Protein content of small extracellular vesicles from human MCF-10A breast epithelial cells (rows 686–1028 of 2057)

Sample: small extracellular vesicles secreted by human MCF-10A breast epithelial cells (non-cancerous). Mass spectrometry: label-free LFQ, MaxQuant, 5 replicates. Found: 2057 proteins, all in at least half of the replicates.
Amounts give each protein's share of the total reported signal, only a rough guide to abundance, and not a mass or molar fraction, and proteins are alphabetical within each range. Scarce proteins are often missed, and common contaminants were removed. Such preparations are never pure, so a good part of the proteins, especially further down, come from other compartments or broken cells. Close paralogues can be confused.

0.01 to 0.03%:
gene,accession,protein
A0A384MDZ8,A0A384MDZ8,Alpha-aminoadipic semialdehyde dehydrogenase
A8K8U3,A8K8U3,Calcium-transporting ATPase
AARS1,P49588,"Alanine--tRNA ligase, cytoplasmic"
ABCA12,Q86UK0,Glucosylceramide transporter ABCA12
ABCC1,P33527,Multidrug resistance-associated protein 1
ABHD14B,Q96IU4,Putative protein-lysine deacylase ABHD14B
ACAT2,Q9BWD1,"Acetyl-CoA acetyltransferase, cytosolic"
ACSL1,P33121,Long-chain-fatty-acid--CoA ligase 1
ACSL4,O60488,Long-chain-fatty-acid--CoA ligase 4
ADAM15,Q13444,Disintegrin and metalloproteinase domain-containing protein 15
ADAM17,P78536,Disintegrin and metalloproteinase domain-containing protein 17
ADGRE5,P48960,Adhesion G protein-coupled receptor E5
ADGRF1,Q5T601,Adhesion G-protein coupled receptor F1
ADIRF,Q15847,Adipogenesis regulatory factor
ADK,P55263,Adenosine kinase
AHCYL1,O43865,S-adenosylhomocysteine hydrolase-like protein 1
AIDA,Q96BJ3,"Axin interactor, dorsalization-associated protein"
AK1,P00568,Adenylate kinase isoenzyme 1
AKR1B10,O60218,Aldo-keto reductase family 1 member B10
AKR1C3,P42330,Aldo-keto reductase family 1 member C3
AKR7A2,O43488,Aflatoxin B1 aldehyde reductase member 2
ALDH16A1,Q8IZ83,Aldehyde dehydrogenase family 16 member A1
ALPP/ALPG,P05187,"Alkaline phosphatase, placental type"
ANO6,Q4KMQ2,Anoctamin-6
ANP32B,Q92688,Acidic leucine-rich nuclear phosphoprotein 32 family member B
AP1B1,Q10567,AP-1 complex subunit beta-1
AP2S1,P53680,AP-2 complex subunit sigma
APEH,P13798,Acylamino-acid-releasing enzyme
ARCN1,P48444,Coatomer subunit delta
ARL8A/ARL8B,Q96BM9,ADP-ribosylation factor-like protein 8A
ARPC5L,Q9BPX5,Actin-related protein 2/3 complex subunit 5-like protein
ATP10B,O94823,Phospholipid-transporting ATPase VB
ATP13A4,Q4VNC1,Probable cation-transporting ATPase 13A4
ATP2B1,P20020,Plasma membrane calcium-transporting ATPase 1
ATP6V0D1,P61421,V-type proton ATPase subunit d 1
ATP6V1B2,P21281,"V-type proton ATPase subunit B, brain isoform"
ATP6V1G1,O75348,V-type proton ATPase subunit G 1
ATP6V1H,Q9UI12,V-type proton ATPase subunit H
ATP8B1,O43520,Phospholipid-transporting ATPase IC
B4E1R7,B4E1R7,Calpain-2 catalytic subunit
B7ZB56,B7ZB56,LIM and SH3 domain protein 1
BAIAP2L1,Q9UHR4,BAR/IMD domain-containing adapter protein 2-like 1
BLVRB,P30043,Flavin reductase (NADPH)
BRK1,Q8WUW1,Protein BRICK1
BZW1,Q7L1Q6,eIF5-mimic protein 2
CA9,Q16790,Carbonic anhydrase 9
CACYBP,Q9HB71,Calcyclin-binding protein
CALR,P27797,Calreticulin
CAMK2D,Q13557,Calcium/calmodulin-dependent protein kinase type II subunit delta
CANX,P27824,Calnexin
CAPN7,Q9Y6W3,Calpain-7
CAPZA2,P47755,F-actin-capping protein subunit alpha-2
CASK,A0A2U3TZM4,Peripheral plasma membrane protein CASK
CAST,P20810,Calpastatin
CC2D1A,Q6P1N0,Coiled-coil and C2 domain-containing protein 1A
CCNYL1,Q8N7R7,Cyclin-Y-like protein 1
CD70,P32970,CD70 antigen
CD99,P14209,CD99 antigen
CDC42BPA,Q5VT25,Serine/threonine-protein kinase MRCK alpha
CFL2,Q9Y281,Cofilin-2
CLCA2,Q9UQC9,Calcium-activated chloride channel regulator 2
CLDND1,Q9NY35,Claudin domain-containing protein 1
CLIC3,O95833,Chloride intracellular channel protein 3
CLU,P10909,Clusterin
CNN2,Q99439,Calponin-2
CNN3,Q15417,Calponin-3
COPB1,P53618,Coatomer subunit beta
COPG1,Q9Y678,Coatomer subunit gamma-1
CPNE1,Q99829,Copine-1
CPPED1,Q9BRF8,Serine/threonine-protein phosphatase CPPED1
CPSF7,Q8N684,Cleavage and polyadenylation specificity factor subunit 7
CRK,P46108,Adapter molecule crk
CSK,P41240,Tyrosine-protein kinase CSK
CSNK1A1,P48729,Casein kinase I isoform alpha
CSNK1G3,Q9Y6M4,Casein kinase I isoform gamma-3
CTSD,P07339,Cathepsin D
CTTN,Q14247,Src substrate cortactin
CUL5,Q93034,Cullin-5
DARS1,P14868,"Aspartate--tRNA ligase, cytoplasmic"
DBNL,Q9UJU6,Drebrin-like protein
DDX17,Q92841,Probable ATP-dependent RNA helicase DDX17
DDX6,P26196,Probable ATP-dependent RNA helicase DDX6
DENR,O43583,Density-regulated protein
DGKA,P23743,Diacylglycerol kinase alpha
DHX9,Q08211,ATP-dependent RNA helicase A
DNAJB1,P25685,DnaJ homolog subfamily B member 1
DNM2,P50570,Dynamin-2
DSG2,Q14126,Desmoglein-2
EFHD2,Q96C19,EF-hand domain-containing protein D2
EGFR,P00533,Epidermal growth factor receptor
EIF2S2,P20042,Eukaryotic translation initiation factor 2 subunit 2
EIF3A,Q14152,Eukaryotic translation initiation factor 3 subunit A
EIF3B,P55884,Eukaryotic translation initiation factor 3 subunit B
EIF3C/EIF3CL,Q99613,Eukaryotic translation initiation factor 3 subunit C
EIF3E,P60228,Eukaryotic translation initiation factor 3 subunit E
EIF3F,O00303,Eukaryotic translation initiation factor 3 subunit F
EIF3I,Q13347,Eukaryotic translation initiation factor 3 subunit I
EIF3L,Q9Y262,Eukaryotic translation initiation factor 3 subunit L
EIF4A2,Q14240,Eukaryotic initiation factor 4A-II
EIF4G1,Q04637,Eukaryotic translation initiation factor 4 gamma 1
ELOB,Q15370,Elongin-B
ELOC,Q15369,Elongin-C
ENTPD3,O75355,Ectonucleoside triphosphate diphosphohydrolase 3
EPB41L1,Q9H4G0,Band 4.1-like protein 1
EPHB3,P54753,Ephrin type-B receptor 3
EPN1,Q9Y6I3,Epsin-1
EPS8,Q12929,Epidermal growth factor receptor kinase substrate 8
ERBB2,P04626,Receptor tyrosine-protein kinase erbB-2
ERBIN,Q96RT1,Erbin
ERP29,P30040,Endoplasmic reticulum resident protein 29
ETF1,P62495,Eukaryotic peptide chain release factor subunit 1
EXOC1,Q9NV70,Exocyst complex component 1
EXOC3,O60645,Exocyst complex component 3
EXOC4,Q96A65,Exocyst complex component 4
FAS,P25445,Tumor necrosis factor receptor superfamily member 6
FAU,P62861,Ubiquitin-like FUBI-ribosomal protein eS30 fusion protein
FKBP5,Q13451,Peptidyl-prolyl cis-trans isomerase FKBP5
FLNA,Q60FE5,Filamin A
FLOT2,Q14254,Flotillin-2
G6PD,P11413,Glucose-6-phosphate 1-dehydrogenase
GAK,O14976,Cyclin-G-associated kinase
GARS1,P41250,Glycine--tRNA ligase
GART,P22102,Trifunctional purine biosynthetic protein adenosine-3
GBE1,Q04446,"1,4-alpha-glucan-branching enzyme"
GCN1,Q92616,Stalled ribosome sensor GCN1
GLRX,P35754,Glutaredoxin-1
GLTP,Q9NZD2,Glycolipid transfer protein
GNPDA1,P46926,Glucosamine-6-phosphate deaminase 1
GPX4,P36969,Phospholipid hydroperoxide glutathione peroxidase GPX4
GSS,P48637,Glutathione synthetase
HAGH,Q16775,"Hydroxyacylglutathione hydrolase, mitochondrial"
HARS1,P12081,"Histidine--tRNA ligase, cytoplasmic"
HEBP1,Q9NRV9,Heme-binding protein 1
HGS,O14964,Hepatocyte growth factor-regulated tyrosine kinase substrate
HMGB1,P09429,High mobility group protein B1
HNRNPA0,Q13151,Heterogeneous nuclear ribonucleoprotein A0
HNRNPA3,P51991,Heterogeneous nuclear ribonucleoprotein A3
HNRNPF,P52597,Heterogeneous nuclear ribonucleoprotein F
HNRNPL,P14866,Heterogeneous nuclear ribonucleoprotein L
HNRNPR,O43390,Heterogeneous nuclear ribonucleoprotein R
HNRNPU,Q00839,Heterogeneous nuclear ribonucleoprotein U
HPRT1,P00492,Hypoxanthine-guanine phosphoribosyltransferase
HSP90B1,P14625,Endoplasmin
HSPH1,Q92598,Heat shock protein 105 kDa
IARS1,P41252,"Isoleucine--tRNA ligase, cytoplasmic"
IL1RAP,Q9NPH3,Interleukin-1 receptor accessory protein
ILF2,Q12905,Interleukin enhancer-binding factor 2
ITCH,Q96J02,E3 ubiquitin-protein ligase Itchy homolog
ITGB4,P16144,Integrin beta-4
IVL,P07476,Involucrin
KRT8,P05787,"Keratin, type II cytoskeletal 8"
KYNU,Q16719,Kynureninase
LAMB1,P07942,Laminin subunit beta-1
LAMB3,Q13751,Laminin subunit beta-3
LAMC2,Q13753,Laminin subunit gamma-2
LANCL1,O43813,Glutathione S-transferase LANCL1
LARS1,Q9P2J5,"Leucine--tRNA ligase, cytoplasmic"
LCN2,P80188,Neutrophil gelatinase-associated lipocalin
LLGL2,Q6P1M3,LLGL scribble cell polarity complex component 2
LOXL2,Q9Y4K0,Lysyl oxidase homolog 2
LRRC1,Q9BTT6,Leucine-rich repeat-containing protein 1
LRRC57,Q8N9N7,Leucine-rich repeat-containing protein 57
LYPLA1,O75608,Acyl-protein thioesterase 1
LYPLA2,O95372,Acyl-protein thioesterase 2
MAP2K1,Q02750,Dual specificity mitogen-activated protein kinase kinase 1
MAP2K2,P36507,Dual specificity mitogen-activated protein kinase kinase 2
MARCKSL1,P49006,MARCKS-related protein
MARS1,P56192,"Methionine--tRNA ligase, cytoplasmic"
MCTS1/MCTS2,Q9ULC4,Malignant T-cell-amplified sequence 1
MELTF,P08582,Melanotransferrin
MINK1,Q8N4C8,Misshapen-like kinase 1
MT2A,P02795,Metallothionein-2
MTHFD1,P11586,"C-1-tetrahydrofolate synthase, cytoplasmic"
MUC16,Q8WXI7,Mucin-16
MUC4,Q99102,Mucin-4
MYADM,Q96S97,Myeloid-associated differentiation marker
MYO1E,Q12965,Unconventional myosin-Ie
MYO5B,Q9ULV0,Unconventional myosin-Vb
NACA,E9PAV3,"Nascent polypeptide-associated complex subunit alpha, muscle-specific form"
NAGK,Q9UJ70,N-acetyl-D-glucosamine kinase
NAP1L1,P55209,Nucleosome assembly protein 1-like 1
NAP1L4,Q99733,Nucleosome assembly protein 1-like 4
NAPRT,Q6XQN6,Nicotinate phosphoribosyltransferase
NAXE,Q8NCW5,NAD(P)H-hydrate epimerase
NFKB1,P19838,Nuclear factor NF-kappa-B p105 subunit
NRAS,P01111,GTPase NRas
NSF,P46459,Vesicle-fusing ATPase
NUDT5,Q9UKK9,ADP-sugar pyrophosphatase
NUTF2,P61970,Nuclear transport factor 2
OCLN,Q16625,Occludin
OTUB1,Q96FW1,Ubiquitin thioesterase OTUB1
OXSR1,O95747,Serine/threonine-protein kinase OSR1
P4HB,P07237,Protein disulfide-isomerase
PADI2,Q9Y2J8,Protein-arginine deiminase type-2
PAFAH1B1,P43034,Platelet-activating factor acetylhydrolase IB subunit beta
PAFAH1B2,P68402,Platelet-activating factor acetylhydrolase IB subunit alpha2
PAFAH1B3,Q15102,Platelet-activating factor acetylhydrolase IB subunit alpha1
PDLIM1,O00151,PDZ and LIM domain protein 1
PDLIM5,Q96HC4,PDZ and LIM domain protein 5
PDXK,O00764,Pyridoxal kinase
PHGDH,O43175,D-3-phosphoglycerate dehydrogenase
PHLDA3,Q9Y5J5,Pleckstrin homology-like domain family A member 3
PHPT1,Q9NRX4,14 kDa phosphohistidine phosphatase
PI4KA,P42356,Phosphatidylinositol 4-kinase alpha
PICALM,Q13492,Phosphatidylinositol-binding clathrin assembly protein
PITPNA,Q00169,Phosphatidylinositol transfer protein alpha isoform
PITPNB,P48739,Phosphatidylinositol transfer protein beta isoform
PKN2,Q16513,Serine/threonine-protein kinase N2
PLCD1,P51178,"1-phosphatidylinositol 4,5-bisphosphate phosphodiesterase delta-1"
PLEKHB2,Q96CS7,Pleckstrin homology domain-containing family B member 2
PLS1,Q14651,Plastin-1
PLSCR3,Q9NRY6,Phospholipid scramblase 3
PODXL,O00592,Podocalyxin
PPIB,P23284,Peptidyl-prolyl cis-trans isomerase B
PPP1CC,P36873,Serine/threonine-protein phosphatase PP1-gamma catalytic subunit
PPP2R2A,P63151,Serine/threonine-protein phosphatase 2A 55 kDa regulatory subunit B alpha isoform
PPP3CA,Q08209,Protein phosphatase 3 catalytic subunit alpha
PREP,P48147,Prolyl endopeptidase
PRKAR2A,P13861,cAMP-dependent protein kinase type II-alpha regulatory subunit
PRKCI,B5BUK7,Protein kinase C
PSEN1,P49768,Presenilin-1
PSMA2,P25787,Proteasome subunit alpha type-2
PSMB3,P49720,Proteasome subunit beta type-3
PSMB5,P28074,Proteasome subunit beta type-5
PSMB6,P28072,Proteasome subunit beta type-6
PSMB7,Q99436,Proteasome subunit beta type-7
PSMB8,P28062,Proteasome subunit beta type-8
PSMC1,P62191,26S proteasome regulatory subunit 4
PSMC2,P35998,26S proteasome regulatory subunit 7
PSMC4,P43686,26S proteasome regulatory subunit 6B
PSMC5,P62195,26S proteasome regulatory subunit 8
PSMC6,P62333,26S proteasome regulatory subunit 10B
PSMD11,O00231,26S proteasome non-ATPase regulatory subunit 11
PSMD12,O00232,26S proteasome non-ATPase regulatory subunit 12
PSMD13,Q9UNM6,26S proteasome non-ATPase regulatory subunit 13
PSMD14,O00487,26S proteasome non-ATPase regulatory subunit 14
PSMD2,Q13200,26S proteasome non-ATPase regulatory subunit 2
PSMD3,O43242,26S proteasome non-ATPase regulatory subunit 3
PSMD5,Q16401,26S proteasome non-ATPase regulatory subunit 5
PSMD6,Q15008,26S proteasome non-ATPase regulatory subunit 6
PSMD7,P51665,26S proteasome non-ATPase regulatory subunit 7
PSMD8,P48556,26S proteasome non-ATPase regulatory subunit 8
PSPC1,Q8WXF1,Paraspeckle component 1
PTP4A2,Q12974,Protein tyrosine phosphatase type IVA 2
PTPA,Q15257,Serine/threonine-protein phosphatase 2A activator
PTPRA,P18433,Receptor-type tyrosine-protein phosphatase alpha
PYCARD,Q9ULZ3,Apoptosis-associated speck-like protein containing a CARD
PYGL,P06737,"Glycogen phosphorylase, liver form"
RAB11B,Q15907,Ras-related protein Rab-11B
RAB11FIP1,Q6WKZ4,Rab11 family-interacting protein 1
RAB21,Q9UL25,Ras-related protein Rab-21
RAB3D,O95716,Ras-related protein Rab-3D
RAB5A,P20339,Ras-related protein Rab-5A
RAB9A,P51151,Ras-related protein Rab-9A
RANBP1,P43487,Ran-specific GTPase-activating protein
RBMX/RBMXL1,P38159,"RNA-binding motif protein, X chromosome"
RPL13A,P40429,Large ribosomal subunit protein uL13
RPL17,P18621,Large ribosomal subunit protein uL22
RPL26,P61254,Large ribosomal subunit protein uL24
RPL31,P62899,Large ribosomal subunit protein eL31
RPL32,P62910,Large ribosomal subunit protein eL32
RPL36AL,Q969Q0,Ribosomal protein eL42-like
RPL37A,P61513,Large ribosomal subunit protein eL43
RPS17,P08708,Small ribosomal subunit protein eS17
RPS21,P63220,Small ribosomal subunit protein eS21
RPS24,P62847,Small ribosomal subunit protein eS24
RPS28,P62857,Small ribosomal subunit protein eS28
RPS29,P62273,Small ribosomal subunit protein uS14
RTCB,Q9Y3I0,RNA-splicing ligase RtcB homolog
RUVBL2,Q9Y230,RuvB-like 2
SARS1,P49591,"Serine--tRNA ligase, cytoplasmic"
SCAMP4,Q969E2,Secretory carrier-associated membrane protein 4
SDC1,P18827,Syndecan-1
SEC23A,Q15436,Protein transport protein Sec23A
SEC24C,P53992,Protein transport protein Sec24C
SERBP1,Q8NC51,SERPINE1 mRNA-binding protein 1
SERPINB8,P50452,Serpin B8
SH3BP4,Q9P0V3,SH3 domain-binding protein 4
SKP1,P63208,S-phase kinase-associated protein 1
SLC26A2,P50443,Sulfate transporter
SLC30A1,Q9Y6M5,Proton-coupled zinc antiporter SLC30A1
SLC52A2,Q9HAB3,"Solute carrier family 52, riboflavin transporter, member 2"
SMAD1,Q15797,Mothers against decapentaplegic homolog 1
SNCG,O76070,Gamma-synuclein
SND1,Q7KZF4,Staphylococcal nuclease domain-containing protein 1
SNF8,Q96H20,Vacuolar-sorting protein SNF8
SNX2,O60749,Sorting nexin-2
SNX9,Q9Y5X1,Sorting nexin-9
SOD2,P04179,"Superoxide dismutase [Mn], mitochondrial"
SPTBN4,Q9H254,"Spectrin beta chain, non-erythrocytic 4"
SRC,P12931,Proto-oncogene tyrosine-protein kinase Src
SRI,P30626,Sorcin
SRM,P19623,Spermidine synthase
SRP9,P49458,Signal recognition particle 9 kDa protein
SRPRA,P08240,Signal recognition particle receptor subunit alpha
ST14,Q9Y5Y6,Suppressor of tumorigenicity 14 protein
STAM,Q92783,Signal transducing adapter molecule 1
STEAP3,Q658P3,Metalloreductase STEAP3
STRAP,Q9Y3F4,Serine-threonine kinase receptor-associated protein
STX12,Q86Y82,Syntaxin-12
STX7,O15400,Syntaxin-7
TAX1BP3,O14907,Tax1-binding protein 3
TBC1D10A,Q9BXI6,TBC1 domain family member 10A
TES,Q9UGI8,Testin
TFG,Q92734,Protein TFG
TINAGL1,Q9GZM7,Tubulointerstitial nephritis antigen-like
TJP3,O95049,Tight junction protein ZO-3
TMEM30A,Q9NV96,Cell cycle control protein 50A
TMOD3,Q9NYL9,Tropomodulin-3
TOM1,O60784,Target of Myb1 membrane trafficking protein
TPBG,Q13641,Trophoblast glycoprotein
TPD52L2,O43399,Tumor protein D54
TRIM16,O95361,Tripartite motif-containing protein 16
TUBB3,Q13509,Tubulin beta-3 chain
TXNL1,O43396,Thioredoxin-like protein 1
TXNRD1,Q16881,"Thioredoxin reductase 1, cytoplasmic"
UBA6,A0AVT1,Ubiquitin-like modifier-activating enzyme 6
UBE2L3/UBE2L5,P68036,Ubiquitin-conjugating enzyme E2 L3
UBE2M,P61081,NEDD8-conjugating enzyme Ubc12
UBE3B,Q7Z3V4,Ubiquitin-protein ligase E3B
UBLCP1,Q8WVY7,Ubiquitin-like domain-containing CTD phosphatase 1
USP14,P54578,Ubiquitin carboxyl-terminal hydrolase 14
USP24,Q9UPU5,Ubiquitin carboxyl-terminal hydrolase 24
USP5,P45974,Ubiquitin carboxyl-terminal hydrolase 5
USP6NL,Q92738,USP6 N-terminal-like protein
USP9X,Q93008,Ubiquitin carboxyl-terminal hydrolase 9X
VAMP3/VAMP2,Q15836,Vesicle-associated membrane protein 3
VAPA,Q9P0L0,Vesicle-associated membrane protein-associated protein A
VARS1,P26640,Valine--tRNA ligase
VASP,P50552,Vasodilator-stimulated phosphoprotein
VCAN,P13611,Versican core protein
VPS25,Q9BRG1,Vacuolar protein-sorting-associated protein 25
VPS26A,O75436,Vacuolar protein sorting-associated protein 26A
VPS29,Q9UBQ0,Vacuolar protein sorting-associated protein 29
VPS52,Q8N1B4,Vacuolar protein sorting-associated protein 52 homolog
WARS1,P23381,"Tryptophan--tRNA ligase, cytoplasmic"
WASF2,Q9Y6W5,Actin-binding protein WASF2
XPNPEP1,Q9NQW7,Xaa-Pro aminopeptidase 1
XPO1,O14980,Exportin-1
YBX1,P67809,Y-box-binding protein 1
YKT6,O15498,Synaptobrevin homolog YKT6
ZC3HAV1,Q7Z2W4,Zinc finger CCCH-type antiviral protein 1
ZDHHC5,Q9C0B5,Palmitoyltransferase ZDHHC5